Title: Uncharacterized protein (AGR2), Gallus gallus [E1C937]

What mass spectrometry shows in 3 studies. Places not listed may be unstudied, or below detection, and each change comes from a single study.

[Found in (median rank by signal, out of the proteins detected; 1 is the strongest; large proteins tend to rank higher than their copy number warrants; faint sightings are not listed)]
- bursa of Fabricius (Gallus gallus with Reticuloendotheliosis virus) [rank 2800 of 5600 (1 study)]

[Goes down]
- chondrogenic micromass cultures from chicken embryonic limb bud chondroprogenitor cells; day 6 vs day 1 of chondrogenic culture: 2.6-fold (n=3)

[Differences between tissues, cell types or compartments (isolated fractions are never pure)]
- Gallus gallus embryo cells; migrasomes (collagen) vs cell body: 1.8-fold higher (n=3)
- Gallus gallus embryo cells; migrasomes (trypsin) vs cell body: 1.9-fold higher (n=2)